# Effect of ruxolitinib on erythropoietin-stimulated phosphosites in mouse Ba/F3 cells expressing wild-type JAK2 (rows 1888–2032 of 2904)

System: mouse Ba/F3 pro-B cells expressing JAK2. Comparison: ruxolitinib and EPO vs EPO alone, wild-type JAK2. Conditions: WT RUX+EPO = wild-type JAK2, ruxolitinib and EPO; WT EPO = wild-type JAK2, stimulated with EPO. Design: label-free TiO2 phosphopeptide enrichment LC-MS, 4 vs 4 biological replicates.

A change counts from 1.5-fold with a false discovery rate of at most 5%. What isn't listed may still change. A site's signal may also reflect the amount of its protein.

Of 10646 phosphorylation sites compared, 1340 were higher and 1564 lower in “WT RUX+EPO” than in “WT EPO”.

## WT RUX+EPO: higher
Rnf20 S138 (E3 ubiquitin-protein ligase BRE1A) [Q5DTM8]: 1.8×, 4/4 agree; Dido1 T1252 (Death-inducer obliterator 1) [Q8C9B9]: 1.8×, 4/4 agree; Dido1 S1256 (Death-inducer obliterator 1) [Q8C9B9]: 1.8×, 4/4 agree; Pcm1 S110 (Pericentriolar material 1 protein) [Q9R0L6]: 1.8×, 4/4 agree; Ppm1g S201 (Protein phosphatase 1G) [Q61074]: 1.8×, 2/2 agree; Sin3a S277 (Paired amphipathic helix protein Sin3a) [Q60520]: 1.8×, 4/4 agree; Sptbn1 S2315 (Spectrin beta chain, non-erythrocytic 1) [Q62261]: 1.8×, 4/4 agree; Osbpl11 S186 (Oxysterol-binding protein-related protein 11) [Q8CI95]: 1.8×, 4/4 agree; Arhgef11 S693 (Rho guanine nucleotide exchange factor 11) [Q68FM7]: 1.8×, 4/4 agree; Plcl2 S18 (Inactive phospholipase C-like protein 2) [Q8K394]: 1.8×, 4/4 agree; Q3TEI4 S972 (Uncharacterized protein C15orf39 homolog): 1.8×, 4/4 agree; Map1a S526 and/or S527 (Microtubule-associated protein 1A) [Q9QYR6]: 1.8×, 4/4 agree; Map3k1 S999 (Mitogen-activated protein kinase kinase kinase 1) [P53349]: 1.8×, 4/4 agree; Stim2 S647 (Stromal interaction molecule 2) [P83093]: 1.8×, 3/3 agree; Kdm7a S604 (Lysine-specific demethylase 7A) [Q3UWM4]: 1.8×, 4/4 agree; Rnpc3 S347 (RNA-binding region-containing protein 3) [Q3UZ01]: 1.8×, 4/4 agree; Psen2 S22 (Presenilin-2) [Q61144]: 1.8×, 4/4 agree; Supt6h T1539 (Transcription elongation factor SPT6) [Q62383]: 1.8×, 4/4 agree; Acin1 S497 (Apoptotic chromatin condensation inducer in the nucleus) [Q9JIX8]: 1.8×, 4/4 agree; Map3k7 S412 (Mitogen-activated protein kinase kinase kinase 7) [Q62073]: 1.8×, 4/4 agree; Prr11 S315 (Proline-rich protein 11) [Q8BHE0]: 1.8×, 4/4 agree; Tmpo T159 (Lamina-associated polypeptide 2, isoforms alpha/zeta) [Q61033]: 1.8×, 4/4 agree; Lmna S390 (Prelamin-A/C) [P48678]: 1.8×, 4/4 agree; Senp6 S355 and/or S356 (Sentrin-specific protease 6) [Q6P7W0]: 1.8×, 4/4 agree; Spg11 S1945 (Spatacsin) [Q3UHA3]: 1.8×, 4/4 agree; Rictor S21 (Rapamycin-insensitive companion of mTOR) [Q6QI06]: 1.8×, 4/4 agree; Als2 S477 (Alsin) [Q920R0]: 1.8×, 4/4 agree; Esyt2 S679 (Extended synaptotagmin-2) [Q3TZZ7]: 1.8×, 4/4 agree; Rreb1 S1230 (Ras-responsive element-binding protein 1) [Q3UH06]: 1.8×, 4/4 agree; Ppip5k1 S939 (Inositol hexakisphosphate and diphosphoinositol-pentakisphosphate kinase 1) [A2ARP1]: 1.8×, 4/4 agree.
Shank3 S1634 and/or S1636 and/or S1638 (SH3 and multiple ankyrin repeat domains protein 3) [Q4ACU6]: 1.8×, 4/4 agree; Rps6kc1 S426 (Ribosomal protein S6 kinase delta-1) [Q8BLK9]: 1.8×, 4/4 agree; Nin S1189 (Ninein) [Q61043]: 1.8×, 4/4 agree; Aff1 S191 and/or S197 (AF4/FMR2 family member 1) [O88573]: 1.8×, 4/4 agree; Bud13 S135 (BUD13 homolog) [Q8R149]: 1.8×, 3/3 agree; Atf7 S125 (Cyclic AMP-dependent transcription factor ATF-7) [Q8R0S1]: 1.8×, 4/4 agree; Ezh2 T367 (Histone-lysine N-methyltransferase EZH2) [Q61188]: 1.8×, 2/2 agree; Irf2bp1 S453 (Interferon regulatory factor 2-binding protein 1) [Q8R3Y8]: 1.8×, 4/4 agree; Brd10 S472 and/or S484 (Bromodomain containing 10) [H3BL88]: 1.8×, 4/4 agree; Srsf11 S72 [F6XR65]: 1.8×, 4/4 agree; Acin1 S391 (Apoptotic chromatin condensation inducer in the nucleus) [Q9JIX8]: 1.8×, 4/4 agree; C2cd2 S649 (C2 domain-containing protein 2) [E9Q3C1]: 1.8×, 4/4 agree; Slk S647 (STE20-like serine/threonine-protein kinase) [O54988]: 1.8×, 4/4 agree; Cep55 S434 (Centrosomal protein of 55 kDa) [Q8BT07]: 1.8×, 4/4 agree; Ostf1 S214 (Osteoclast-stimulating factor 1) [Q62422]: 1.8×, 4/4 agree; Csnk1g1 S347 (Casein kinase I isoform gamma-1) [Q8BTH8]: 1.8×, 4/4 agree; Zfp358 S24 (Zinc finger protein 358) [E9Q8M1]: 1.8×, 4/4 agree; Rps6kc1 S423 (Ribosomal protein S6 kinase delta-1) [Q8BLK9]: 1.8×, 4/4 agree; Ncor2 S2371 (Nuclear receptor corepressor 2) [Q9WU42]: 1.8×, 4/4 agree; Dennd1b S577 (DENN domain-containing protein 1B) [Q3U1T9]: 1.8×, 4/4 agree; Rprd1a S156 (Regulation of nuclear pre-mRNA domain-containing protein 1A) [Q8VDS4]: 1.8×, 4/4 agree; Ep400 S741 (E1A-binding protein p400) [Q8CHI8]: 1.8×, 4/4 agree; Junb S256 (Transcription factor JunB) [P09450]: 1.8×, 4/4 agree; Arhgap21 S472 (Rho GTPase-activating protein 21) [Q6DFV3]: 1.8×, 4/4 agree; Anxa2 S12 (Annexin A2) [P07356]: 1.8×, 4/4 agree; Lst1 Y62 (Leukocyte-specific transcript 1 protein) [O08843]: 1.8×, 4/4 agree; Irf2bp2 S440 (Interferon regulatory factor 2-binding protein 2) [E9Q1P8]: 1.8×, 4/4 agree; Atad5 S727 (ATPase family AAA domain-containing protein 5) [Q4QY64]: 1.8×, 4/4 agree; Cipc S215 (CLOCK-interacting pacemaker) [Q8R0W1]: 1.8×, 4/4 agree; Akt1 S129 (RAC-alpha serine/threonine-protein kinase) [P31750]: 1.8×, 3/3 agree.
Wrn S1049 (Bifunctional 3'-5' exonuclease/ATP-dependent helicase WRN) [O09053]: 1.8×, 4/4 agree; Ezh2 S363 (Histone-lysine N-methyltransferase EZH2) [Q61188]: 1.8×, 4/4 agree; Tsc22d4 T57 (TSC22 domain family protein 4) [Q9EQN3]: 1.7×, 3/3 agree; Ranbp2 S2079 (E3 SUMO-protein ligase RanBP2) [Q9ERU9]: 1.7×, 2/2 agree; Snw1 S232 (SNW domain-containing protein 1) [Q9CSN1]: 1.7×, 4/4 agree; Als2 S486 (Alsin) [Q920R0]: 1.7×, 4/4 agree; Znf609 S361 (Zinc finger protein 609) [Q8BZ47]: 1.7×, 4/4 agree; Eif4ebp1 T36 (Eukaryotic translation initiation factor 4E-binding protein 1) [Q60876]: 1.7×, 4/4 agree; Fbxl20 T417 (F-box/LRR-repeat protein 20) [Q9CZV8]: 1.7×, 4/4 agree; Fbxl20 S421 (F-box/LRR-repeat protein 20) [Q9CZV8]: 1.7×, 4/4 agree; Helb S942 (DNA helicase B) [Q6NVF4]: 1.7×, 4/4 agree; Lmna T19 (Prelamin-A/C) [P48678]: 1.7×, 4/4 agree; Ndrg1 T375 (Protein NDRG1) [Q62433]: 1.7×, 4/4 agree.

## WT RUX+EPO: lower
Scaf11 S1129 (SR-related CTD-associated factor 11) [E9PZM7]: 2.2×, 3/3 agree; Add1 S724 (Alpha-adducin) [Q9QYC0]: 2.2×, 4/4 agree; Morc2a S859 (ATPase MORC2A) [Q69ZX6]: 2.2×, 4/4 agree; Cbll1 S201 (E3 ubiquitin-protein ligase Hakai) [Q9JIY2]: 2.2×, 2/2 agree; Tsc1 S521 (Hamartin) [Q9EP53]: 2.2×, 4/4 agree; Myo9b T1317 (Unconventional myosin-IXb) [Q9QY06]: 2.2×, 3/3 agree; Srrm2 S1774 (Serine/arginine repetitive matrix protein 2) [Q8BTI8]: 2.2×, 4/4 agree; Parg S135 (Poly(ADP-ribose) glycohydrolase) [O88622]: 2.2×, 2/2 agree.
Champ1 S405 (Chromosome alignment-maintaining phosphoprotein 1) [Q8K327]: 2.2×, 2/2 agree; Lcp1 S257 (Plastin-2) [Q61233]: 2.2×, 2/2 agree; Eif4enif1 S73 (Eukaryotic translation initiation factor 4E transporter) [Q9EST3]: 2.2×, 4/4 agree; Zc3hav1 S347 (Zinc finger CCCH-type antiviral protein 1) [Q3UPF5]: 2.2×, 3/3 agree; Ccar2 S674 (Cell cycle and apoptosis regulator protein 2) [Q8VDP4]: 2.2×, 3/3 agree; Add3 T12 (Gamma-adducin) [Q9QYB5]: 2.2×, 2/2 agree; Tcof1 S1034 and/or S1035 (Treacle protein) [O08784]: 2.2×, 4/4 agree; Fxr1 S449 and/or S452 (RNA-binding protein FXR1) [Q61584]: 2.2×, 3/3 agree.
Usp36 S610 (Ubiquitin carboxyl-terminal hydrolase 36) [B1AQJ2]: 2.2×, 3/3 agree; Msh6 S227 (DNA mismatch repair protein Msh6) [P54276]: 2.1×, 4/4 agree; Triobp S661 (TRIO and F-actin-binding protein) [Q99KW3]: 2.1×, 3/3 agree; Gga2 S414 and/or S418 (ADP-ribosylation factor-binding protein GGA2) [Q6P5E6]: 2.1×, 4/4 agree; Ptpn7 S93 (Tyrosine-protein phosphatase non-receptor type 7) [Q8BUM3]: 2.1×, 4/4 agree; Coil T122 (Coilin) [Q5SU73]: 2.1×, 3/3 agree; Arhgap6 T351 (Rho GTPase-activating protein 6) [O54834]: 2.1×, 2/2 agree; Mybbp1a S6 (Myb-binding protein 1A) [Q7TPV4]: 2.1×, 4/4 agree.
Ripk2 S364 (Receptor-interacting serine/threonine-protein kinase 2) [P58801]: 2.1×, 2/2 agree; Arv1 S44 (Protein ARV1) [Q9D0U9]: 2.1×, 4/4 agree; Cpsf7 S197 (Cleavage and polyadenylation specificity factor subunit 7) [Q8BTV2]: 2.1×, 4/4 agree; Phldb1 S565 (Pleckstrin homology-like domain family B member 1) [Q6PDH0]: 2.1×, 4/4 agree; Baz1b S1338 (Tyrosine-protein kinase BAZ1B) [Q9Z277]: 2.1×, 4/4 agree; Plec S1443 (Plectin) [Q9QXS1]: 2.1×, 4/4 agree; Pdha1 S232 (Pyruvate dehydrogenase E1 component subunit alpha, somatic form, mitochondrial) [P35486]: 2.1×, 4/4 agree; Mcm2 S381 (DNA replication licensing factor MCM2) [P97310]: 2.1×, 4/4 agree.
Tbc1d17 S608 (TBC1 domain family member 17) [Q8BYH7]: 2.1×, 3/3 agree; Cactin S94 (Splicing factor Cactin) [Q9CS00]: 2.1×, 4/4 agree; Zc3h18 S605 (Zinc finger CCCH domain-containing protein 18) [Q0P678]: 2.1×, 3/3 agree; Srsf4 S112 (Serine/arginine-rich splicing factor 4) [Q8VE97]: 2.1×, 3/3 agree; Tpx2 T369 (Targeting protein for Xklp2) [A2APB8]: 2.1×, 4/4 agree; Wdr62 T1197 (WD repeat-containing protein 62) [Q3U3T8]: 2.1×, 2/2 agree; Map1a S1648 (Microtubule-associated protein 1A) [Q9QYR6]: 2.1×, 4/4 agree; Cdca7l S136 (Cell division cycle-associated 7-like protein) [Q922M5]: 2.1×, 4/4 agree.
Nadk S48 (NAD kinase) [P58058]: 2.1×, 4/4 agree; Speg S2042 (Striated muscle-specific serine/threonine-protein kinase) [Q62407]: 2.1×, 4/4 agree; Atf4 S251 (Cyclic AMP-dependent transcription factor ATF-4) [Q06507]: 2.1×, 4/4 agree; Pdcd11 S1468 (Protein RRP5 homolog) [Q6NS46]: 2.1×, 4/4 agree; Cry1 S588 (Cryptochrome-1) [P97784]: 2.1×, 3/3 agree; Tecr S58 (Very-long-chain enoyl-CoA reductase) [Q9CY27]: 2.1×, 4/4 agree; Cic T753 (Protein capicua homolog) [Q924A2]: 2.1×, 4/4 agree; Rrm2 T33 (Ribonucleoside-diphosphate reductase subunit M2) [P11157]: 2.1×, 3/3 agree.
Fhod1 S514 (FH1/FH2 domain-containing protein 1) [Q6P9Q4]: 2.1×, 4/4 agree; Msn S407 (Moesin) [P26041]: 2.1×, 4/4 agree; Bcl2l13 S288 (Bcl-2-like protein 13) [P59017]: 2.1×, 4/4 agree; Rcsd1 S177 (CapZ-interacting protein) [Q3UZA1]: 2.1×, 4/4 agree; Rad23a S92 (UV excision repair protein RAD23 homolog A) [P54726]: 2.1×, 2/2 agree; Hdac1 S423 (Histone deacetylase 1) [O09106]: 2.1×, 4/4 agree; Dock2 S1591 (Dedicator of cytokinesis protein 2) [Q8C3J5]: 2.1×, 4/4 agree; Ppp1r2 S122 (Protein phosphatase inhibitor 2) [Q9DCL8]: 2.1×, 4/4 agree.
Rbmxl1 S186 (RNA binding motif protein, X-linked-like-1) [Q91VM5]: 2.1×, 4/4 agree; Supt20h S489 (Transcription factor SPT20 homolog) [Q7TT00]: 2.1×, 4/4 agree; Rasal3 S845 (RAS protein activator like-3) [Q8C2K5]: 2.1×, 4/4 agree; Pds5b S1281 (Sister chromatid cohesion protein PDS5 homolog B) [Q4VA53]: 2.1×, 4/4 agree; Nkapd1 S184 (NKAP domain containing 1) [E9PUQ3]: 2.1×, 3/3 agree; Cybc1 S176 (Cytochrome b-245 chaperone 1) [Q3TYS2]: 2.1×, 3/3 agree; Cxcr4 S326 (C-X-C chemokine receptor type 4) [P70658]: 2.1×, 2/2 agree; Hsph1 S810 (Heat shock protein 105 kDa) [Q61699]: 2.1×, 4/4 agree.
Nup188 S1718 (Nucleoporin NUP188) [Q6ZQH8]: 2.1×, 4/4 agree; Slc3a2 S2 (Amino acid transporter heavy chain SLC3A2) [P10852]: 2.1×, 4/4 agree; Nipbl S350 (Nipped-B-like protein) [Q6KCD5]: 2.1×, 4/4 agree; Cbx5 S12 (Chromobox protein homolog 5) [Q61686]: 2.1×, 4/4 agree; Ndrg3 S331 (Protein NDRG3) [Q9QYF9]: 2.1×, 4/4 agree; Cenpc S145 (Centromere protein C) [P49452]: 2.1×, 3/3 agree; Prrc2c S1894 (Protein PRRC2C) [Q3TLH4]: 2.1×, 3/3 agree; Wrnip1 S75 (ATPase WRNIP1) [Q91XU0]: 2.1×, 3/3 agree.